## BT_0374, AAA-ATPase_like domain-containing protein, Bacteroides thetaiotaomicron

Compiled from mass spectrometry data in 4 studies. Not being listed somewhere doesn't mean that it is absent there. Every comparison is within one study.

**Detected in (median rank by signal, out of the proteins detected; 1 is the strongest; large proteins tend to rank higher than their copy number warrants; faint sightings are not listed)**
  cultured cells	#690 of 1900 (4 studies, 440 to 1100)
  cultured cells (Bacteroides thetaiotaomicron with Agathobacter rectalis)	#1100 of 2000 (1 study)

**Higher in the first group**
  Bacteroides thetaiotaomicron VPI-5482 cultures in minimal medium; egg-white protein vs glucose as sole carbon source: 1.7x (n=3)
  whole cells of Bacteroides thetaiotaomicron VPI-5482; BT1221 (G6PDH) deletion vs wild type: 1.7x (n=6)
  whole cells of Bacteroides thetaiotaomicron VPI-5482; rokA (glucokinase) deletion vs wild type: 1.6x (n=5)